== Homo sapiens N-chimaerin (CHN1) ==

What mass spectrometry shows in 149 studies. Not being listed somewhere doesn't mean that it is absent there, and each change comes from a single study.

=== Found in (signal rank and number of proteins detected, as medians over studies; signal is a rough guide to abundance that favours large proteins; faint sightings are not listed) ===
• iPSC-derived neuronal cells	no. 1400 of 7600 (1 study)
• iPSC-derived dopaminergic neurons	no. 1600 of 8800 (1 study)
• iPSC-derived neural cells	no. 2000 of 8300 (1 study)
• myotubes	no. 1600 of 4800 (1 study)
• white matter	no. 1600 of 4700 (2 studies, 1500 to 1700)
• prefrontal cortex	no. 2400 of 8500 (1 study)
• NBL-S cells	no. 1600 of 3900 (1 study)
• iPSC-derived neurons	no. 2400 of 8100 (3 studies, 2300 to 3700)
• induced neurons	no. 2300 of 7600 (3 studies, 880 to 5000)
• NLF cells	no. 1700 of 3600 (1 study)
• MAST109 cells	no. 2600 of 8700 (1 study)
• HEK293T cells (Homo sapiens with Severe acute respiratory syndrome coronavirus 2)	no. 2100 of 5200 (1 study)
• brain	no. 2000 of 4700 (3 studies, 1700 to 4000)
• parietal cortex	no. 1800 of 3700 (1 study)
• KCNR cells	no. 2800 of 8700 (1 study)
• CA1 region of hippocampus	no. 2300 of 5300 (1 study)
• cervical squamous cell carcinoma cells	no. 2500 of 6300 (1 study)
• iPSC-derived cortical neurons	no. 2200 of 4600 (1 study)
• neuroblastoma cells	no. 2000 of 3800 (1 study)
• cerebral cortex	no. 2500 of 5500 (5 studies, 1300 to 3600)
• cortical organoids	no. 2400 of 4800 (3 studies, 2000 to 3400)
• hippocampus	no. 2300 of 4700 (2 studies, 2200 to 2500)
• temporal lobe	no. 2100 of 3800 (1 study)
• mammary epithelial and breast cancer cell lines	no. 2300 of 4300 (1 study)
• T-REx-293 cells	no. 3300 of 8900 (1 study)
• iPSC-derived astrocytes (Homo sapiens with JC polyomavirus)	no. 3000 of 7600 (1 study)
• SK-N-BE(2) cells	no. 2900 of 6600 (2 studies, 2800 to 2900)
• middle temporal gyrus	no. 2100 of 3200 (1 study)
• Mast97 cells	no. 3400 of 8700 (1 study)
• temporal cortex	no. 2500 of 4800 (2 studies, 2300 to 2700)
• occipital cortex	no. 2300 of 3800 (1 study)
• SK-N-BE(2) cells (Homo sapiens with Human alphaherpesvirus 3)	no. 2800 of 5600 (1 study)
• sensorimotor cortex	no. 2100 of 3200 (1 study)
• WaGa cells (Homo sapiens with Merkel cell polyomavirus)	no. 2400 of 4200 (1 study)
• MKL-1 cells (Homo sapiens with Merkel cell polyomavirus)	no. 2300 of 3900 (1 study)
• entorhinal cortex	no. 2600 of 4800 (1 study)
• frontal cortex	no. 2400 of 3700 (3 studies, 2300 to 3300)
• perirhinal cortex	no. 2700 of 4900 (1 study)
• NB1 cells	no. 3600 of 8300 (2 studies, 2000 to 5200)
• premotor cortex	no. 2400 of 3700 (1 study)
• SH-SY5Y cells	no. 3500 of 7500 (12 studies, middle half 2800 to 3800)
• HSMM-C3 cells	no. 2600 of 4100 (1 study)
• dentate gyrus	no. 2900 of 4900 (1 study)
• 1321N1 cells	no. 4300 of 11000 (1 study)
• gastric cancer cell lines	no. 3600 of 7500 (1 study)
• hippocampal graft (Homo sapiens with Mus musculus)	no. 3700 of 7600 (1 study)
• GSC456 glioblastoma stem cells	no. 3600 of 7000 (1 study)
• SW620 cells	no. 3900 of 7900 (1 study)
• heart left ventricle	no. 3600 of 6800 (2 studies)
• substantia nigra	no. 3200 of 5200 (1 study)
• Jurkat cells	no. 3300 of 5600 (2 studies, 2400 to 4300)
• NT2-D1 cells	no. 3100 of 4800 (1 study)
• neural progenitor cells	no. 3900 of 7500 (2 studies, 3600 to 4100)
• differentiated neural progenitor cells	no. 3400 of 5900 (1 study)
• brain organoids (Homo sapiens with Oropouche virus)	no. 3300 of 5200 (1 study)
• A549 cells	no. 4000 of 7900 (3 studies, 3900 to 4900)
• MOLT-4 cells	no. 3600 of 6100 (1 study)
• BE(2)-C cells	no. 3400 of 5400 (2 studies, 1800 to 5100)
• SW480 cells	no. 4200 of 7900 (3 studies, 4000 to 4800)
• Merkel cell carcinoma xenograft tumor (Homo sapiens with Mus musculus)	no. 4900 of 11000 (1 study)
• neurons	no. 3600 of 5800 (1 study)
• IMR-90 cells	no. 4400 of 8500 (1 study)
• neural stem cells	no. 4400 of 8400 (2 studies, 4300 to 4500)
• MCF-7 cells	no. 4200 of 7400 (5 studies, 1200 to 4900)
• medulloblastoma	no. 4300 of 7700 (2 studies, 3900 to 4800)
• pancreatic islets	no. 4200 of 6900 (1 study)
• SK-MEL-28 cells	no. 5200 of 11000 (1 study)
• A549 cells (Homo sapiens with Simian adenovirus Y25 with Severe acute respiratory syndrome coronavirus 2)	no. 4000 of 6400 (1 study)
• Panc-1 cells	no. 4200 of 7000 (2 studies, 3600 to 4800)
• double-positive cells	no. 3800 of 5800 (1 study)
• MFM223 and MDA-MB-231 cells	no. 4300 of 6900 (1 study)
• cerebral organoids	no. 4500 of 7500 (3 studies, 3200 to 5100)
• embryonic stem cells	no. 5000 of 9300 (2 studies, 4800 to 5100)
• COR-L24 cells	no. 4800 of 8500 (1 study)
• embryoid bodies	no. 4500 of 7200 (1 study)
• MDA-MB-468 cells	no. 5500 of 11000 (1 study)
• medulloblastoma tumor	no. 4800 of 8300 (1 study)
• induced pluripotent stem cells	no. 4800 of 7900 (6 studies, 4100 to 5300)
• Flp-In 293 cells	no. 4700 of 7700 (1 study)
• HEK293 cells	no. 4800 of 8000 (10 studies, middle half 4100 to 5500)
• MDA-MB-231 cells	no. 4700 of 7500 (2 studies, 3600 to 5900)
• foreskin fibroblasts	no. 5200 of 9000 (1 study)
• HAP1 cells	no. 4800 of 7400 (4 studies, 3800 to 6100)
• cardiac organoids	no. 4600 of 6600 (1 study)
• pancreatic tumor	no. 4900 of 7600 (1 study)
• HEK293T cells	no. 5200 of 8300 (4 studies, 3500 to 6200)
• glioblastoma cells	no. 4900 of 7200 (3 studies, 3100 to 7000)
• LS180 cells	no. 6100 of 11000 (1 study)
• Huh7 cells	no. 6400 of 11000 (1 study)
• Flp-In T-REx 293 cells	no. 5600 of 8300 (1 study)
• cardiac endothelial cells	no. 5700 of 8400 (1 study)
• HCT116 cells	no. 6000 of 9000 (2 studies, 4700 to 7300)
• lung endothelial cells	no. 5800 of 8500 (1 study)
• endothelial colony forming cells	no. 5800 of 8300 (1 study)
• D283 Med cells	no. 6600 of 9600 (1 study)

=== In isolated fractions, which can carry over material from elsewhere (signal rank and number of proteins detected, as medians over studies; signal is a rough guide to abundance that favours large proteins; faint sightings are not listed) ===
• angular gyrus, sarkosyl-insoluble fraction	no. 1100 of 7500 (1 study)
• brain white matter, myelin	no. 1200 of 4600 (1 study)

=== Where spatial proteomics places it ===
• cytosol	HEK293 cells

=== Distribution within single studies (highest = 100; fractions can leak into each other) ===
• LCC2 cells 100, HCC1187 cells 84, BT-549 cells 69, MCF7 cells 66, down to HCC1569 cells 35
• MDA-MB-157 cells 100, MCF7 cells 71, HCC1143 cells 64, SUM149PT cells 62, down to T47D cells 24
• BT-549 cells 100, HCC1599 cells 84, MDA-MB-231 cells 81, SUM185PE cells 75, down to HCC2157 cells 51
• PF-382 cells 100, A3 cells 96, MOLT-4 cells 94, Jurkat cells 90, down to Kasumi-10 cells 10
• fractions of neural stem cells: cytosol 100, whole 88, nucleus 42

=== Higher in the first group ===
• migrasomes purified from human 786-O renal carcinoma cells | ITM2B knockdown vs control | 2-fold (n=3)
• brain organoids derived from human induced pluripotent stem cells | prototypic OROV BeAn infection vs mock | 2.2-fold (n=3)
• human neural stem cells differentiated in culture for 14 days vs human neural stem cells in culture | 14 days of differentiation (PBS) vs undifferentiated | 1.7-fold (n=3)
• pan-cytokeratin-positive keratinocytes laser-microdissected from FFPE skin biopsies of people | toxic epidermal necrolysis vs healthy skin | 1.9-fold (n=5)
• human HCCLM3 hepatocellular carcinoma cells | TGFB1 (10 ng/mL, 48 h) vs untreated | 3.3-fold (n=3)
• human IMR90 lung fibroblasts | replicative senescent vs proliferative cells | 1.6-fold (n=4)
• human IMR90 lung fibroblasts | replicative senescence vs proliferative, both treated with 8 uM Bortezomib for 4 h | 1.7-fold (n=4)
• human IMR90 lung fibroblasts | 8 uM Bortezomib (4 h) vs untreated, proliferative cells | 1.6-fold (n=4)
• human IMR90 lung fibroblasts | 8 uM Bortezomib (4 h) vs untreated, senescent cells | 2.1-fold (n=4)
• human hiPSC-derived Ngn2-induced neurons vs human hiPSCs | Ngn2-induced neurons (18 days) vs hiPSCs | 4.3-fold (n=2)
• H9 human embryonic stem cells differentiating into induced neurons by NGN2 induction | day 4 vs day 0 of neuronal differentiation | 1.3-fold (n=2)
• H9 human embryonic stem cells differentiating into induced neurons by NGN2 induction | day 6 vs day 0 of neuronal differentiation | 1.8-fold (n=2)
• H9 human embryonic stem cells differentiating into induced neurons by NGN2 induction | day 8 vs day 0 of neuronal differentiation | 2.3-fold (n=2)
• H9 human embryonic stem cells differentiating into induced neurons by NGN2 induction | day 10 vs day 0 of neuronal differentiation | 2.8-fold (n=2)
• H9 human embryonic stem cells differentiating into induced neurons by NGN2 induction | day 12 vs day 0 of neuronal differentiation | 3-fold (n=2)
• human iPSC-derived cells carrying doxycycline-inducible NGN2, cultured feeder-free | day 7 of neuronal induction vs undifferentiated iPSCs | 3.1-fold (n=3)
• human iPSC-derived cells carrying doxycycline-inducible NGN2, cultured feeder-free | day 14 of neuronal induction vs undifferentiated iPSCs | 3.8-fold (n=3)
• human induced pluripotent stem cells 201B7 vs human dermal fibroblasts HDF1388 in culture | iPSC 201B7 vs parental dermal fibroblasts | quantified only in iPSC (n=3)
• human KOLF2.1J iPSCs differentiated into neurons in culture | day 3 of neuronal differentiation vs undifferentiated iPSCs | 1.8-fold (n=5)
• human KOLF2.1J iPSCs differentiated into neurons in culture | day 7 of neuronal differentiation vs undifferentiated iPSCs | 3.8-fold (n=5)
• human KOLF2.1J iPSCs differentiated into neurons in culture | day 10 of neuronal differentiation vs undifferentiated iPSCs | 4.7-fold (n=5)
• human KOLF2.1J iPSCs differentiated into neurons in culture | day 14 of neuronal differentiation vs undifferentiated iPSCs | 5-fold (n=5); this study has 2 more such comparisons
• human NGN3-inducible iPSC-derived neurons (NGN3m line) differentiated in culture | day 5 vs day 3 of doxycycline-induced NGN3 differentiation | 1.6-fold (n=3)
• human LUHMES cells differentiated towards neurons in culture | day 15 of differentiation vs day 0, wild type | 3-fold (n=3)
• early-stage non-small cell lung cancer tumours | large cell neuroendocrine carcinoma vs adenocarcinoma | 2.1-fold (n=10)
• human MCF7 breast cancer cells | long-term estrogen-deprived (LTED) vs parental, both serum-starved and unstimulated | 3.4-fold (n=3)
• human MCF7 breast cancer cells | tamoxifen-resistant (TAMR) vs parental, both serum-starved and unstimulated | 2.4-fold (n=3)
• human MCF7 breast cancer cells | long-term estrogen-deprived (LTED) cells in their own estrogen-free medium vs parental cells in normal medium | 2.6-fold (n=3)
• human MCF7 breast cancer cells | tamoxifen-resistant (TAMR) cells with 4-hydroxytamoxifen vs parental cells in normal medium | 2.5-fold (n=3)
• human MCF7 breast cancer cells | long-term estrogen deprivation vs parental regular medium | 1.6-fold (n=3)
• human OCI-Ly18 diffuse large B cell lymphoma cells | EZH2 inhibitor vs DMSO | 1.6-fold (n=4)
• human PaTu-8902 pancreatic cancer cells | 500 nM brequinar (7 days) vs DMSO | 1.4-fold (n=3)
• human PaTu-8902 pancreatic cancer cells | 5 uM brequinar (7 days) vs DMSO | 1.4-fold (n=3)
• human PSN1 pancreatic cancer cells | JNJ-64619178 plus indisulam (96 h) vs DMSO | 1.7-fold (n=8)
• human SH-SY5Y neuroblastoma cells | retinoic acid (7 days) vs vehicle | quantified only in RA 7 d (n=3)
• human SH-SY5Y neuroblastoma cells | differentiated vs undifferentiated, wild type | 1.7-fold (n=3)
• human pluripotent stem cells differentiating into cerebral organoids | 8 days vs 0 min of differentiation | 1.4-fold (n=4)
• human SU-DHL-6 diffuse large B cell lymphoma cells | EZH2 inhibitor vs DMSO | 2-fold (n=4)
• human SU-DHL-6 diffuse large B cell lymphoma cells | DOT1L inhibitor plus EZH2 inhibitor vs DMSO | 1.7-fold (n=4)
• human U251 glioblastoma cells under continuous temozolomide treatment | temozolomide for 6 days vs untreated | 1.9-fold (n=5)

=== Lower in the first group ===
• brain tissue from human donors | c9+FTLD-TDP vs healthy control | 2.4-fold (n=10)
• human Ff-I01 iPSCs differentiated into hepatocyte-like cells in 2D culture | day 4 of differentiation vs day 0 iPSCs | 2.3-fold (n=2)
• human Ff-I01 iPSCs differentiated into hepatocyte-like cells in 2D culture | day 7 of differentiation vs day 0 iPSCs | 4-fold (n=3)
• human Ff-I01 iPSCs differentiated into hepatocyte-like cells in 2D culture | day 9 of differentiation vs day 0 iPSCs | 3.1-fold (n=3)
• human Ff-I01 iPSCs differentiated into hepatocyte-like cells in 2D culture | day 11 of differentiation vs day 0 iPSCs | 3.9-fold (n=3); this study has 3 more such comparisons
• human Jurkat T cells | activation for 6 h vs unstimulated | 2-fold (n=3)
• human MDA-MB-231 breast cancer cells | palbociclib (7 days) vs DMSO, in serum-containing medium | 1.3-fold (n=2)
• human MDA-MB-231 breast cancer cells | palbociclib (7 days) vs DMSO, serum-free medium for the last 24 h | 1.4-fold (n=3)
• pancreatic cells differentiated in vitro from human embryonic stem cell line HUES8 | day 59 duct-like organoids vs day 13 pancreatic progenitors | 2.6-fold (n=3)
• human SH-SY5Y neuroblastoma cells | retinoic acid then retinoic acid plus TPA in 10% FBS for 6 days vs undifferentiated | 1.6-fold (n=3)
• human SH-SY5Y neuroblastoma cells | retinoic acid then retinoic acid plus TPA in 3% FBS for 6 days vs undifferentiated | 1.5-fold (n=3)
• intact dorsal forebrain-enriched telencephalic organoids grown from human H9 embryonic stem cells | day 60 vs day 40 | 1.3-fold (n=3)

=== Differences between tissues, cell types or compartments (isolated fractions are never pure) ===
• cortical brain tissue of healthy adult humans | isolated cerebral vessels vs bulk cortical tissue | 3.4-fold lower (n=4)
• Homo sapiens iPSC-derived cortical neurons | neurites vs somata, wild-type ZNF804A | 3-fold higher (n=5)
• human neural stem cells | nucleus vs whole cell input | 2-fold lower (n=4)
• human neural stem cells | nucleus vs cytosol | 2.4-fold lower (n=4)